Title: Haloferax volcanii argD – probable

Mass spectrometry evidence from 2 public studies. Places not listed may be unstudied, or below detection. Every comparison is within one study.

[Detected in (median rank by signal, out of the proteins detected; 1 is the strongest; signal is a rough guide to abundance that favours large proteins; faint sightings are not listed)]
- cultured cells; no. 960 of 2200 (1 study)

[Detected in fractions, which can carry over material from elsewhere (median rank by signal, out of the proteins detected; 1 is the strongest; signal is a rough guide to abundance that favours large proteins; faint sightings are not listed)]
- cultured cells, soluble fraction; no. 440 of 2200 (1 study)
- cultured cells, membranes; no. 620 of 2200 (1 study)